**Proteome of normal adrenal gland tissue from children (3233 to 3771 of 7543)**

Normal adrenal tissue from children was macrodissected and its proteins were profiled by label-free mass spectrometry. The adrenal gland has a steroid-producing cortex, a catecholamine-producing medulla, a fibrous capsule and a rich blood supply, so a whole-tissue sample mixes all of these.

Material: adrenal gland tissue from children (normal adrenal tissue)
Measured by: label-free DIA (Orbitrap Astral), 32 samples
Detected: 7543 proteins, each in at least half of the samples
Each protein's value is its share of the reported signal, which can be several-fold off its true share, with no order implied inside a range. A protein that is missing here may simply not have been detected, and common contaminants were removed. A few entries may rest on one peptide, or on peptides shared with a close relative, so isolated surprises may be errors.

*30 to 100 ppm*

| Gene | Description |
| --- | --- |
| AARSD1 | Alanyl-tRNA editing protein Aarsd1 |
| ABI3BP | Target of Nesh-SH3 |
| ACAD11 | Acyl-CoA dehydrogenase family member 11 |
| ACAN | Aggrecan core protein |
| ACOX1 | Peroxisomal acyl-coenzyme A oxidase 1 |
| ACP6 | Lysophosphatidic acid phosphatase type 6 |
| ACSS3 | Acyl-CoA synthetase short-chain family member 3, mitochondrial |
| AKAP13 | A-kinase anchor protein 13 |
| AKNA | Microtubule organization protein AKNA |
| ALDH1A2 | Retinal dehydrogenase 2 |
| ALG10 | Dol-P-Glc:Glc(2)Man(9)GlcNAc(2)-PP-Dol alpha-1,2-glucosyltransferase |
| AMPD3 | AMP deaminase 3 |
| ANK2 | Ankyrin-2 |
| ANKS1A | Ankyrin repeat and SAM domain-containing protein 1A |
| APOBEC3F | DNA dC->dU-editing enzyme APOBEC-3F |
| ARIH1 | E3 ubiquitin-protein ligase ARIH1 |
| ARMC10 | Armadillo repeat-containing protein 10 |
| ASMTL | Probable bifunctional dTTP/UTP pyrophosphatase/methyltransferase protein |
| ATM | Serine-protein kinase ATM |
| ATP6AP1 | V-type proton ATPase subunit S1 |
| AVL9 | Late secretory pathway protein AVL9 homolog |
| B4GAT1 | Beta-1,4-glucuronyltransferase 1 |
| BOLA1 | BolA-like protein 1 |
| C2CD5 | C2 domain-containing protein 5 |
| CAMK2G | Calcium/calmodulin-dependent protein kinase type II subunit gamma |
| CAMP | Cathelicidin antimicrobial peptide |
| CC2D1A | Coiled-coil and C2 domain-containing protein 1A |
| CCDC43 | Coiled-coil domain-containing protein 43 |
| CD109 | CD109 antigen |
| CD209 | CD209 antigen |
| CDC40 | Pre-mRNA-processing factor 17 |
| CDC42EP5 | Cdc42 effector protein 5 |
| CDK7 | Cyclin-dependent kinase 7 |
| CENPV | Centromere protein V |
| CGGBP1 | CGG triplet repeat-binding protein 1 |
| CHAMP1 | Chromosome alignment-maintaining phosphoprotein 1 |
| CHERP | Calcium homeostasis endoplasmic reticulum protein |
| CKMT2 | Creatine kinase S-type, mitochondrial |
| CLASP2 | CLIP-associating protein 2 |
| CLCC1 | Chloride channel CLIC-like protein 1 |
| CLUAP1 | Clusterin-associated protein 1 |
| CNRIP1 | CB1 cannabinoid receptor-interacting protein 1 |
| COG5 | Conserved oligomeric Golgi complex subunit 5 |
| COL5A1 | Collagen alpha-1(V) chain |
| COMMD10 | COMM domain-containing protein 10 |
| COMMD3 | COMM domain-containing protein 3 |
| COMTD1 | Catechol O-methyltransferase domain-containing protein 1 |
| COQ5 | 2-methoxy-6-polyprenyl-1,4-benzoquinol methylase, mitochondrial |
| COX6B1 | Cytochrome c oxidase subunit 6B1 |
| CRABP2 | Cellular retinoic acid-binding protein 2 |
| CRBN | Protein cereblon |
| CRELD1 | Protein disulfide isomerase CRELD1 |
| CTNNAL1 | Alpha-catulin |
| CTSG | Cathepsin G |
| CYBA | Cytochrome b-245 light chain |
| CYGB | Cytoglobin |
| DAGLB | Diacylglycerol lipase-beta |
| DCLK1 | Serine/threonine-protein kinase DCLK1 |
| DHODH | Dihydroorotate dehydrogenase (quinone), mitochondrial |
| DIS3 | Exosome complex exonuclease RRP44 |
| DNAJC17 | DnaJ homolog subfamily C member 17 |
| DNAJC3 | DnaJ homolog subfamily C member 3 |
| DNAJC9 | DnaJ homolog subfamily C member 9 |
| DOCK4 | Dedicator of cytokinesis protein 4 |
| DOCK9 | Dedicator of cytokinesis protein 9 |
| EIF1AY/EIF1AX | Eukaryotic translation initiation factor 1A, Y-chromosomal |
| EIF4EBP1 | Eukaryotic translation initiation factor 4E-binding protein 1 |
| EIPR1 | EARP and GARP complex-interacting protein 1 |
| EMC8 | ER membrane protein complex subunit 8 |
| ENAH | Protein enabled homolog |
| ERGIC3 | Endoplasmic reticulum-Golgi intermediate compartment protein 3 |
| ERN1 | Serine/threonine-protein kinase/endoribonuclease IRE1 |
| EXOC5 | Exocyst complex component 5 |
| EXOSC7 | Exosome complex component RRP42 |
| FAM120B | Constitutive coactivator of peroxisome proliferator-activated receptor gamma |
| FAM210B | Protein FAM210B, mitochondrial |
| FAM50A | Protein FAM50A |
| FBLIM1 | Filamin-binding LIM protein 1 |
| FCSK | L-fucose kinase |
| FHIT | Bis(5'-adenosyl)-triphosphatase |
| FITM1 | Fat storage-inducing transmembrane protein 1 |
| FITM2 | Acyl-coenzyme A diphosphatase FITM2 |
| FUT11 | GDP-fucose protein O-fucosyltransferase 4 |
| GAK | Cyclin-G-associated kinase |
| GGCX | Vitamin K-dependent gamma-carboxylase |
| GK | Glycerol kinase |
| GLUL | Glutamine synthetase |
| GMPR | GMP reductase 1 |
| GNPDA2 | Glucosamine-6-phosphate deaminase 2 |
| GOLGA3 | Golgin subfamily A member 3 |
| GOLGA5 | Golgin subfamily A member 5 |
| GPX8 | Probable glutathione peroxidase 8 |
| GSDME | Gasdermin-E |
| GTPBP1 | GTP-binding protein 1 |
| HACD2 | Very-long-chain (3R)-3-hydroxyacyl-CoA dehydratase 2 |
| HDDC2 | 5'-deoxynucleotidase HDDC2 |
| HELB | DNA helicase B |
| HLA-B | HLA class I histocompatibility antigen, B alpha chain |
| HMG20A | High mobility group protein 20A |
| HNRNPLL | Heterogeneous nuclear ribonucleoprotein L-like |
| HSPBP1 | Hsp70-binding protein 1 |
| IFT25 | Intraflagellar transport protein 25 homolog |
| IGBP1 | Immunoglobulin-binding protein 1 |
| IKBKB | Inhibitor of nuclear factor kappa-B kinase subunit beta |
| INTS13 | Integrator complex subunit 13 |
| IQSEC1 | IQ motif and SEC7 domain-containing protein 1 |
| IRF9 | Interferon regulatory factor 9 |
| IRS1 | Insulin receptor substrate 1 |
| IRS2 | Insulin receptor substrate 2 |
| ITGB5 | Integrin beta-5 |
| JAM3 | Junctional adhesion molecule C |
| KANK3 | KN motif and ankyrin repeat domain-containing protein 3 |
| KIAA1549 | UPF0606 protein KIAA1549 |
| KLKB1 | Plasma kallikrein |
| LARP4B | La-related protein 4B |
| LETMD1 | LETM1 domain-containing protein 1 |
| LIPE | Hormone-sensitive lipase |
| LLGL2 | LLGL scribble cell polarity complex component 2 |
| LPGAT1 | Acyl-CoA:lysophosphatidylglycerol acyltransferase 1 |
| LRRC8A | Volume-regulated anion channel subunit LRRC8A |
| LRRFIP1 | Leucine-rich repeat flightless-interacting protein 1 |
| LRRFIP2 | Leucine-rich repeat flightless-interacting protein 2 |
| LSG1 | Large subunit GTPase 1 homolog |
| LUC7L | Putative RNA-binding protein Luc7-like 1 |
| LYVE1 | Lymphatic vessel endothelial hyaluronic acid receptor 1 |
| MAD1L1 | Mitotic spindle assembly checkpoint protein MAD1 |
| MAN2B2 | Epididymis-specific alpha-mannosidase |
| MAP2 | Microtubule-associated protein 2 |
| MAP2K6 | Dual specificity mitogen-activated protein kinase kinase 6 |
| MAPK13 | Mitogen-activated protein kinase 13 |
| MEAF6 | Chromatin modification-related protein MEAF6 |
| MED25 | Mediator of RNA polymerase II transcription subunit 25 |
| METTL9 | Protein-L-histidine N-pros-methyltransferase |
| MFGE8 | Lactadherin |
| MON2 | Protein MON2 homolog |
| MORF4L1 | Mortality factor 4-like protein 1 |
| MRPL11 | Large ribosomal subunit protein uL11m |
| MRPL41 | Large ribosomal subunit protein mL41 |
| MRPL45 | Large ribosomal subunit protein mL45 |
| MRPL46 | Large ribosomal subunit protein mL46 |
| MRPS10 | Small ribosomal subunit protein uS10m |
| MRPS16 | Small ribosomal subunit protein bS16m |
| MRPS2 | Small ribosomal subunit protein uS2m |
| MRPS30 | Large ribosomal subunit protein mL65 |
| MRPS34 | Small ribosomal subunit protein mS34 |
| MRPS9 | Small ribosomal subunit protein uS9m |
| MSRB2 | Methionine-R-sulfoxide reductase B2, mitochondrial |
| MTA3 | Metastasis-associated protein MTA3 |
| MTHFS | 5-formyltetrahydrofolate cyclo-ligase |
| MVB12A | Multivesicular body subunit 12A |
| MVK | Mevalonate kinase |
| MX1 | Interferon-induced GTP-binding protein Mx1 |
| MYO6 | Unconventional myosin-VI |
| NAA35 | N-alpha-acetyltransferase 35, NatC auxiliary subunit |
| NAALAD2 | N-acetylated-alpha-linked acidic dipeptidase 2 |
| NBN | Nibrin |
| NCK2 | Cytoplasmic protein NCK2 |
| NDUFAF2 | NADH dehydrogenase [ubiquinone] 1 alpha subcomplex assembly factor 2 |
| NF2 | Merlin |
| NFIB | Nuclear factor 1 B-type |
| NFKB2 | Nuclear factor NF-kappa-B p100 subunit |
| NFU1 | NFU1 iron-sulfur cluster scaffold homolog, mitochondrial |
| NOC3L | Nucleolar complex protein 3 homolog |
| NPLOC4 | Nuclear protein localization protein 4 homolog |
| NR2F2 | COUP transcription factor 2 |
| NRDC | Nardilysin |
| NRK | Nik-related protein kinase |
| NUP107 | Nuclear pore complex protein Nup107 |
| NUP188 | Nucleoporin NUP188 |
| NUP58 | Nucleoporin p58/p45 |
| NUP62 | Nuclear pore glycoprotein p62 |
| NXF1 | Nuclear RNA export factor 1 |
| PCM1 | Pericentriolar material 1 protein |
| PDK2 | [Pyruvate dehydrogenase (acetyl-transferring)] kinase isozyme 2, mitochondrial |
| PDK3 | [Pyruvate dehydrogenase (acetyl-transferring)] kinase isozyme 3, mitochondrial |
| PGP | Glycerol-3-phosphate phosphatase |
| PHIP | PH-interacting protein |
| PHKA2 | Phosphorylase b kinase regulatory subunit alpha, liver isoform |
| PKP4 | Plakophilin-4 |
| PLA2G4A | Cytosolic phospholipase A2 |
| PLEKHA2 | Pleckstrin homology domain-containing family A member 2 |
| PLEKHM2 | Pleckstrin homology domain-containing family M member 2 |
| PLS1 | Plastin-1 |
| POC1B | POC1 centriolar protein homolog B |
| POLG | DNA polymerase subunit gamma-1 |
| POLR2H | DNA-directed RNA polymerases I, II, and III subunit RPABC3 |
| POLR3A | DNA-directed RNA polymerase III subunit RPC1 |
| POLR3F | DNA-directed RNA polymerase III subunit RPC6 |
| POP7 | Ribonuclease P protein subunit p20 |
| PPFIA1 | Liprin-alpha-1 |
| PPM1F | Protein phosphatase 1F |
| PPP1R12B | Protein phosphatase 1 regulatory subunit 12B |
| PPP1R8 | Nuclear inhibitor of protein phosphatase 1 |
| PPP1R9B | Neurabin-2 |
| PPP2R5A | Serine/threonine-protein phosphatase 2A 56 kDa regulatory subunit alpha isoform |
| PPP2R5C | Serine/threonine-protein phosphatase 2A 56 kDa regulatory subunit gamma isoform |
| PRPF38A | Pre-mRNA-splicing factor 38A |
| PRPH | Peripherin |
| PRPS1 | Ribose-phosphate pyrophosphokinase 1 |
| PRX | Periaxin |
| PSMG1 | Proteasome assembly chaperone 1 |
| PTK7 | Inactive tyrosine-protein kinase 7 |
| PTMA | Prothymosin alpha |
| PTPRG | Receptor-type tyrosine-protein phosphatase gamma |
| PTPRS | Receptor-type tyrosine-protein phosphatase S |
| PTRH2 | Peptidyl-tRNA hydrolase 2, mitochondrial |
| PWP2 | Periodic tryptophan protein 2 homolog |
| PXN | Paxillin |
| QTRT2 | Queuine tRNA-ribosyltransferase accessory subunit 2 |
| RAB23 | Ras-related protein Rab-23 |
| RAB8A | Ras-related protein Rab-8A |
| RAE1 | mRNA export factor RAE1 |
| RALGAPA1 | Ral GTPase-activating protein subunit alpha-1 |
| RALGAPA2 | Ral GTPase-activating protein subunit alpha-2 |
| RARS2 | Probable arginine--tRNA ligase, mitochondrial |
| RASA1 | Ras GTPase-activating protein 1 |
| RASAL1 | RasGAP-activating-like protein 1 |
| RBM27 | RNA-binding protein 27 |
| RBM7 | RNA-binding protein 7 |
| RCC1L | RCC1-like G exchanging factor-like protein |
| RCN2 | Reticulocalbin-2 |
| RFTN1 | Raftlin |
| RIGI | Antiviral innate immune response receptor RIG-I |
| RIPK1 | Receptor-interacting serine/threonine-protein kinase 1 |
| RNF123 | E3 ubiquitin-protein ligase RNF123 |
| RNF2 | E3 ubiquitin-protein ligase RING2 |
| RNF40 | E3 ubiquitin-protein ligase BRE1B |
| RPS27 | Small ribosomal subunit protein eS27 |
| RUFY3 | Protein RUFY3 |
| SAP30BP | SAP30-binding protein |
| SCAF8 | SR-related and CTD-associated factor 8 |
| SCYL1 | N-terminal kinase-like protein |
| SDF4 | 45 kDa calcium-binding protein |
| SEC61A1 | Protein transport protein Sec61 subunit alpha isoform 1 |
| SEL1L | Protein sel-1 homolog 1 |
| SEPHS1 | Selenide, water dikinase 1 |
| SERBP1 | SERPINE1 mRNA-binding protein 1 |
| SETD3 | Actin-histidine N-methyltransferase |
| SFXN5 | Sideroflexin-5 |
| SGCB | Beta-sarcoglycan |
| SIRT3 | NAD-dependent protein deacetylase sirtuin-3, mitochondrial |
| SLC12A9 | Solute carrier family 12 member 9 |
| SLC22A3 | Solute carrier family 22 member 3 |
| SLC27A3 | Long-chain fatty acid transport protein 3 |
| SLC27A6 | Long-chain fatty acid transport protein 6 |
| SLC29A1 | Equilibrative nucleoside transporter 1 |
| SLC30A1 | Proton-coupled zinc antiporter SLC30A1 |
| SLC39A14 | Metal cation symporter ZIP14 |
| SLC3A2 | Amino acid transporter heavy chain SLC3A2 |
| SMARCA1 | SWI/SNF-related matrix-associated actin-dependent regulator of chromatin subfamily A member 1 |
| SRGAP2 | SLIT-ROBO Rho GTPase-activating protein 2 |
| SRPK2 | SRSF protein kinase 2 |
| STARD7 | StAR-related lipid transfer protein 7, mitochondrial |
| STBD1 | Starch-binding domain-containing protein 1 |
| STIM1 | Stromal interaction molecule 1 |
| STING1 | Stimulator of interferon genes protein |
| STK10 | Serine/threonine-protein kinase 10 |
| STRN | Striatin |
| STX5 | Syntaxin-5 |
| STX6 | Syntaxin-6 |
| SYNE2 | Nesprin-2 |
| TAPBPL | Tapasin-related protein |
| TBC1D1 | TBC1 domain family member 1 |
| TBC1D8B | TBC1 domain family member 8B |
| TBK1 | Serine/threonine-protein kinase TBK1 |
| TBXA2R | Thromboxane A2 receptor |
| TCEA1 | Transcription elongation factor A protein 1 |
| TEX10 | Testis-expressed protein 10 |
| TGFBRAP1 | Transforming growth factor-beta receptor-associated protein 1 |
| THNSL1 | Threonine synthase-like 1 |
| THOC6 | THO complex subunit 6 |
| THYN1 | Thymocyte nuclear protein 1 |
| TIMP1 | Metalloproteinase inhibitor 1 |
| TLCD4 | TLC domain-containing protein 4 |
| TMEM87A | Transmembrane protein 87A |
| TNFAIP2 | Tumor necrosis factor alpha-induced protein 2 |
| TOM1L1 | TOM1-like protein 1 |
| TOMM5 | Mitochondrial import receptor subunit TOM5 homolog |
| TOP1 | DNA topoisomerase 1 |
| TPPP3 | Tubulin polymerization-promoting protein family member 3 |
| TRNT1 | CCA tRNA nucleotidyltransferase 1, mitochondrial |
| TUBGCP4 | Gamma-tubulin complex component 4 |
| UBLCP1 | Ubiquitin-like domain-containing CTD phosphatase 1 |
| UBXN7 | UBX domain-containing protein 7 |
| USP40 | Ubiquitin carboxyl-terminal hydrolase 40 |
| VCPIP1 | Deubiquitinating protein VCPIP1 |
| VPS11 | Vacuolar protein sorting-associated protein 11 homolog |
| VPS33B | Vacuolar protein sorting-associated protein 33B |
| WASH3P/WASH2P | Putative WAS protein family homolog 3 |
| WASHC2A | WASH complex subunit 2A |
| WDR13 | WD repeat domain 13 |
| WDR44 | WD repeat-containing protein 44 |
| WLS | Protein wntless homolog |
| XRCC1 | DNA repair protein XRCC1 |
| YES1 | Tyrosine-protein kinase Yes |
| YIPF4 | Protein YIPF4 |
| YLPM1 | YLP motif-containing protein 1 |
| ZNF598 | E3 ubiquitin-protein ligase ZNF598 |

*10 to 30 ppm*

| Gene | Name |
| --- | --- |
| ABCA7 | Phospholipid-transporting ATPase ABCA7 |
| ABRAXAS2 | BRISC complex subunit Abraxas 2 |
| ACAT2 | Acetyl-CoA acetyltransferase, cytosolic |
| ACOT8 | Acyl-coenzyme A thioesterase 8 |
| AGPAT2 | 1-acyl-sn-glycerol-3-phosphate acyltransferase beta |
| AHNAK2 | Protein AHNAK2 |
| AKAP9 | A-kinase anchor protein 9 |
| ALG9 | Alpha-1,2-mannosyltransferase ALG9 |
| AMACR | Alpha-methylacyl-CoA racemase |
| APOL2 | Apolipoprotein L2 |
| ARF5 | ADP-ribosylation factor 5 |
| ARFIP2 | Arfaptin-2 |
| ARHGAP21 | Rho GTPase-activating protein 21 |
| ARHGEF11 | Rho guanine nucleotide exchange factor 11 |
| ARHGEF2 | Rho guanine nucleotide exchange factor 2 |
| ARL6IP4 | ADP-ribosylation factor-like protein 6-interacting protein 4 |
| ARL6IP6 | ADP-ribosylation factor-like protein 6-interacting protein 6 |
| ATG9A | Autophagy-related protein 9A |
| ATP5MJ | ATP synthase F(0) complex subunit j, mitochondrial |
| ATP6V1F | V-type proton ATPase subunit F |
| ATXN2 | Ataxin-2 |
| B3GAT3 | Galactosylgalactosylxylosylprotein 3-beta-glucuronosyltransferase 3 |
| BCAS3 | BCAS3 microtubule associated cell migration factor |
| BMP2K | BMP-2-inducible protein kinase |
| C17orf78 | Uncharacterized protein C17orf78 |
| C1orf198 | Uncharacterized protein C1orf198 |
| C1QA | Complement C1q subcomponent subunit A |
| C4B | Complement C4-B |
| C6 | Complement component C6 |
| CAPS | Calcyphosin |
| CASKIN2 | Caskin-2 |
| CASP8 | Caspase-8 |
| CCDC127 | Coiled-coil domain-containing protein 127 |
| CDC23 | Cell division cycle protein 23 homolog |
| CDC42EP1 | Cdc42 effector protein 1 |
| CDK9 | Cyclin-dependent kinase 9 |
| CEP85L | Centrosomal protein of 85 kDa-like |
| CLIC2 | Chloride intracellular channel protein 2 |
| COA6 | Cytochrome c oxidase assembly factor 6 homolog |
| COG6 | Conserved oligomeric Golgi complex subunit 6 |
| COMMD2 | COMM domain-containing protein 2 |
| COPS5 | COP9 signalosome complex subunit 5 |
| COPS6 | COP9 signalosome complex subunit 6 |
| COQ10B | Coenzyme Q-binding protein COQ10 homolog B, mitochondrial |
| COX7C | Cytochrome c oxidase subunit 7C, mitochondrial |
| CREG1 | Protein CREG1 |
| CRTAC1 | Cartilage acidic protein 1 |
| CTNNBL1 | Beta-catenin-like protein 1 |
| CUL7 | Cullin-7 |
| CYB5A | Cytochrome b5 |
| DCAF8 | DDB1- and CUL4-associated factor 8 |
| DDX24 | ATP-dependent RNA helicase DDX24 |
| DDX39A | ATP-dependent RNA helicase DDX39A |
| DENND10 | DENN domain-containing protein 10 |
| DHX38 | Pre-mRNA-splicing factor ATP-dependent RNA helicase PRP16 |
| DIP2A | Disco-interacting protein 2 homolog A |
| DMAC2L | ATP synthase subunit s, mitochondrial |
| DMTN | Dematin |
| DOCK2 | Dedicator of cytokinesis protein 2 |
| DOCK7 | Dedicator of cytokinesis protein 7 |
| DOP1B | Protein DOP1B |
| DPF2 | Zinc finger protein ubi-d4 |
| DRG2 | Developmentally-regulated GTP-binding protein 2 |
| EFEMP2 | EGF-containing fibulin-like extracellular matrix protein 2 |
| EIF4E | Eukaryotic translation initiation factor 4E |
| EIF4E2 | Eukaryotic translation initiation factor 4E type 2 |
| ELMO1 | Engulfment and cell motility protein 1 |
| EMG1 | Ribosomal RNA small subunit methyltransferase NEP1 |
| ENGASE | Cytosolic endo-beta-N-acetylglucosaminidase |
| ERCC4 | DNA repair endonuclease XPF |
| EXOC1 | Exocyst complex component 1 |
| F11 | Coagulation factor XI |
| FAM169A | Soluble lamin-associated protein of 75 kDa |
| FAM20B | Glycosaminoglycan xylosylkinase |
| FAM8A1 | Protein FAM8A1 |
| FARS2 | Phenylalanine--tRNA ligase, mitochondrial |
| FCHO2 | F-BAR domain only protein 2 |
| FHL3 | Four and a half LIM domains protein 3 |
| FOXK1 | Forkhead box protein K1 |
| FSTL1 | Follistatin-related protein 1 |
| GAB1 | GRB2-associated-binding protein 1 |
| GALNS | N-acetylgalactosamine-6-sulfatase |
| GBP1 | Guanylate-binding protein 1 |
| GEMIN5 | Gem-associated protein 5 |
| GNA15 | Guanine nucleotide-binding protein subunit alpha-15 |
| GNG2 | Guanine nucleotide-binding protein G(I)/G(S)/G(O) subunit gamma-2 |
| GPALPP1 | GPALPP motifs-containing protein 1 |
| GPAT4 | Glycerol-3-phosphate acyltransferase 4 |
| HIKESHI | Protein Hikeshi |
| IDH3G | Isocitrate dehydrogenase [NAD] subunit gamma, mitochondrial |
| IFITM3 | Interferon-induced transmembrane protein 3 |
| IGKV3D-20 | Immunoglobulin kappa variable 3D-20 |
| IMP3 | U3 small nucleolar ribonucleoprotein protein IMP3 |
| INPP4B | Inositol polyphosphate 4-phosphatase type II |
| INPP5A | Inositol polyphosphate-5-phosphatase A |
| INSR | Insulin receptor |
| INTS3 | Integrator complex subunit 3 |
| ITSN2 | Intersectin-2 |
| IWS1 | Protein IWS1 homolog |
| KCP | Kielin/chordin-like protein |
| KCTD14 | BTB/POZ domain-containing protein KCTD14 |
| KIF16B | Kinesin-like protein KIF16B |
| KIF1B | Kinesin-like protein KIF1B |
| KLHL36 | Kelch-like protein 36 |
| KRT19 | Keratin, type I cytoskeletal 19 |
| LAMTOR2 | Ragulator complex protein LAMTOR2 |
| LIG3 | DNA ligase 3 |
| LIMCH1 | LIM and calponin homology domains-containing protein 1 |
| LPIN2 | Phosphatidate phosphatase LPIN2 |
| MAP2K3 | Dual specificity mitogen-activated protein kinase kinase 3 |
| MAP3K5 | Mitogen-activated protein kinase kinase kinase 5 |
| MARK2 | Serine/threonine-protein kinase MARK2 |
| MCAT | Malonyl-CoA-acyl carrier protein transacylase, mitochondrial |
| MCTS1 | Malignant T-cell-amplified sequence 1 |
| MERTK | Tyrosine-protein kinase Mer |
| METAP2 | Methionine aminopeptidase 2 |
| MICAL3 | [F-actin]-monooxygenase MICAL3 |
| MRI1 | Methylthioribose-1-phosphate isomerase |
| MRM1 | rRNA methyltransferase 1, mitochondrial |
| MRPL15 | Large ribosomal subunit protein uL15m |
| MRPL16 | Large ribosomal subunit protein uL16m |
| MRPL21 | Large ribosomal subunit protein bL21m |
| MRPL48 | Large ribosomal subunit protein mL48 |
| MX2 | Interferon-induced GTP-binding protein Mx2 |
| MYLK3 | Myosin light chain kinase 3 |
| MYO7A | Unconventional myosin-VIIa |
| NAA10 | N-alpha-acetyltransferase 10 |
| NARS2 | Asparaginyl-tRNA synthetase |
| NCBP3 | Nuclear cap-binding protein subunit 3 |
| NCDN | Neurochondrin |
| NEURL1B | E3 ubiquitin-protein ligase NEURL1B |
| NFKB1 | Nuclear factor NF-kappa-B p105 subunit |
| NISCH | Nischarin |
| NMRAL1 | NmrA-like family domain-containing protein 1 |
| NOL10 | Nucleolar protein 10 |
| NOL9 | Polynucleotide 5'-hydroxyl-kinase NOL9 |
| NOP9 | Nucleolar protein 9 |
| NR5A1 | Steroidogenic factor 1 |
| NTMT1 | N-terminal Xaa-Pro-Lys N-methyltransferase 1 |
| NUDT2 | Bis(5'-nucleosyl)-tetraphosphatase [asymmetrical] |
| NUDT9 | ADP-ribose pyrophosphatase, mitochondrial |
| OTULINL | Inactive ubiquitin thioesterase OTULINL |
| PALS2 | Protein PALS2 |
| PARP4 | Protein mono-ADP-ribosyltransferase PARP4 |
| PDGFD | Platelet-derived growth factor D |
| PHACTR2 | Phosphatase and actin regulator 2 |
| PHC3 | Polyhomeotic-like protein 3 |
| PIK3R4 | Phosphoinositide 3-kinase regulatory subunit 4 |
| PLCD1 | 1-phosphatidylinositol 4,5-bisphosphate phosphodiesterase delta-1 |
| PLIN4 | Perilipin-4 |
| PMM2 | Phosphomannomutase 2 |
| PNMA8B | Paraneoplastic antigen-like protein 8B |
| POLR2M | DNA-directed RNA polymerase II subunit GRINL1A |
| PPAT | Amidophosphoribosyltransferase |
| PPP1R18 | Phostensin |
| PRKG1 | cGMP-dependent protein kinase 1 |
| PRP4K | Serine/threonine-protein kinase PRP4 homolog |
| PRR12 | Proline-rich protein 12 |
| PSME4 | Proteasome activator complex subunit 4 |
| PTPMT1 | Phosphatidylglycerophosphatase and protein-tyrosine phosphatase 1 |
| PTRHD1 | Putative peptidyl-tRNA hydrolase PTRHD1 |
| PUS1 | Pseudouridylate synthase 1 homolog |
| PUS7 | Pseudouridylate synthase 7 homolog |
| RAB22A | Ras-related protein Rab-22A |
| RANBP9 | Ran-binding protein 9 |
| RAPH1 | Ras-associated and pleckstrin homology domains-containing protein 1 |
| RBBP4 | Histone-binding protein RBBP4 |
| RCL1 | RNA 3'-terminal phosphate cyclase-like protein |
| RFC4 | Replication factor C subunit 4 |
| RHCE/RHD | Blood group Rh(CE) polypeptide |
| RP2 | Protein XRP2 |
| RPL3 | Large ribosomal subunit protein uL3 |
| RPS6KA4 | Ribosomal protein S6 kinase alpha-4 |
| RRAS2 | Ras-related protein R-Ras2 |
| SCAMP1 | Secretory carrier-associated membrane protein 1 |
| SCG2 | Secretogranin-2 |
| SDR39U1 | Epimerase family protein SDR39U1 |
| SELENOO | Protein adenylyltransferase SelO, mitochondrial |
| SELENOP | Selenoprotein P |
| SGPL1 | Sphingosine-1-phosphate lyase 1 |
| SLC25A40 | Mitochondrial glutathione transporter SLC25A40 |
| SLC35A4 | SLC35A4 upstream open reading frame protein |
| SLC37A4 | Glucose-6-phosphate exchanger SLC37A4 |
| SLC4A1AP | Kanadaptin |
| SLC9A9 | Sodium/hydrogen exchanger 9 |
| SLCO2A1 | Solute carrier organic anion transporter family member 2A1 |
| SMG5 | Nonsense-mediated mRNA decay factor SMG5 |
| SNF8 | Vacuolar-sorting protein SNF8 |
| SNW1 | SNW domain-containing protein 1 |
| SSU72 | RNA polymerase II subunit A C-terminal domain phosphatase SSU72 |
| STAM | Signal transducing adapter molecule 1 |
| STEAP3 | Metalloreductase STEAP3 |
| STK4 | Serine/threonine-protein kinase 4 |
| STRIP1 | Striatin-interacting protein 1 |
| SUDS3 | Sin3 histone deacetylase corepressor complex component SDS3 |
| SYMPK | Symplekin |
| SYNRG | Synergin gamma |
| SZT2 | KICSTOR complex protein SZT2 |
| TAF9 | Transcription initiation factor TFIID subunit 9 |
| TANK | TRAF family member-associated NF-kappa-B activator |
| TBC1D13 | TBC1 domain family member 13 |
| TBC1D2B | TBC1 domain family member 2B |
| TCEAL6 | Transcription elongation factor A protein-like 6 |
| THOC5 | THO complex subunit 5 |
| TJP2 | Tight junction protein 2 |
| TMEM119 | Transmembrane protein 119 |
| TMEM126A | Transmembrane protein 126A |
| TMEM38B | Trimeric intracellular cation channel type B |
| TMEM65 | Transmembrane protein 65 |
| TOR4A | Torsin-4A |
| TP53RK | EKC/KEOPS complex subunit TP53RK |
| TRIM26 | Tripartite motif-containing protein 26 |
| TRIM47 | E3 ubiquitin-protein ligase TRIM47 |
| TRIP11 | Thyroid receptor-interacting protein 11 |
| TRIP12 | E3 ubiquitin-protein ligase TRIP12 |
| TSC2 | Tuberin |
| TSC22D1 | TSC22 domain family protein 1 |
| TSC22D4 | TSC22 domain family protein 4 |
| TSPO | Translocator protein |
| TSR1 | Pre-rRNA-processing protein TSR1 homolog |
| UBE2O | (E3-independent) E2 ubiquitin-conjugating enzyme |
| UNG | Uracil-DNA glycosylase |
| UPF2 | Regulator of nonsense transcripts 2 |
| USE1 | Vesicle transport protein USE1 |
| USP25 | Ubiquitin carboxyl-terminal hydrolase 25 |
| USP4 | Ubiquitin carboxyl-terminal hydrolase 4 |
| UTP18 | U3 small nucleolar RNA-associated protein 18 homolog |
| VCAM1 | Vascular cell adhesion protein 1 |
| VPS52 | Vacuolar protein sorting-associated protein 52 homolog |
| VPS53 | Vacuolar protein sorting-associated protein 53 homolog |
| VWA5B2 | von Willebrand factor A domain-containing protein 5B2 |
| WDR36 | WD repeat-containing protein 36 |
| XPNPEP1 | Xaa-Pro aminopeptidase 1 |
| YIPF5 | Protein YIPF5 |
| YTHDC1 | YTH domain-containing protein 1 |
| ZC3H14 | Zinc finger CCCH domain-containing protein 14 |
| ZC3H7B | Zinc finger CCCH domain-containing protein 7B |
| ZCCHC3 | Zinc finger CCHC domain-containing protein 3 |
| ZHX2 | Zinc fingers and homeoboxes protein 2 |
| ZMYM4 | Zinc finger MYM-type protein 4 |
| ZNF326 | DBIRD complex subunit ZNF326 |